# histidine kinase (PA4036) in Pseudomonas aeruginosa

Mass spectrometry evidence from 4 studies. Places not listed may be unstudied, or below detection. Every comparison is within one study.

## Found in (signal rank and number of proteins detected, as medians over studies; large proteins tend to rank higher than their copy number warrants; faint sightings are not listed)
cultured cells (Pseudomonas aeruginosa with Pseudomonas phage phiKZ)	no. 460 of 3300 (1 study)
cultured cells (Pseudomonas aeruginosa with Pseudomonas phage WCHPA-P1)	no. 1800 of 3400 (1 study)

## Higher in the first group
carbenicillin (4 h) vs untreated 4 h control [Pseudomonas aeruginosa clinical isolate LESB58 grown in cation-adjusted Mueller-Hinton broth]: 2.8x (n=4)

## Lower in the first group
oxaborole-resistant mutant 7 vs wild type [Pseudomonas aeruginosa cultured in LB medium to early stationary phase]: quantified only in Wild type (n=4)
oxaborole-resistant mutant 10 vs wild type [Pseudomonas aeruginosa cultured in LB medium to early stationary phase]: 1.9x (n=4)